== Flotillin-1 (FLOT1), Bos taurus ==

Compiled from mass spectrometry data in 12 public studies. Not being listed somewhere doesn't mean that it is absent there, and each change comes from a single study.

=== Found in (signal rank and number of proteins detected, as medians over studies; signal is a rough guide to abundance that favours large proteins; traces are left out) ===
milk somatic cells — #250 of 1500 (1 study)
embryo — #500 of 1700 (1 study)
soft palate epithelial cells (Bos taurus with Foot-and-mouth disease virus) — #640 of 2400 (1 study)
blastocyst — #600 of 2000 (1 study)
kidney — #980 of 5200 (1 study)
myoblasts — #950 of 4800 (1 study)
8-12 cell embryo — #570 of 1600 (1 study)
arcuate nucleus — #1000 of 4300 (1 study)
4-6 cell embryo — #690 of 1600 (1 study)
anterior pituitary — #1200 of 3800 (1 study)
granulosa cells — #1300 of 4100 (1 study)
rumen epithelium — #1500 of 3000 (1 study)

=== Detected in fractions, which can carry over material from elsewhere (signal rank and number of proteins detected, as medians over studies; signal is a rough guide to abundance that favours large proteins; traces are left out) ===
lens cortex, insoluble fraction — #89 of 1200 (1 study)
heart, mitochondria — #570 of 3500 (1 study)

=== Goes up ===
primary bovine myoblast lines derived from skeletal muscle and expanded in culture; conventional differentiation medium vs undifferentiated myoblasts in myoblast medium: 2-fold (n=2)

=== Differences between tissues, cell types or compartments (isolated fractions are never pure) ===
insoluble fraction of lens cortex fiber cells from bovine lenses; outer cortex region 1 vs outer cortex region 2: 3.3-fold lower (n=4)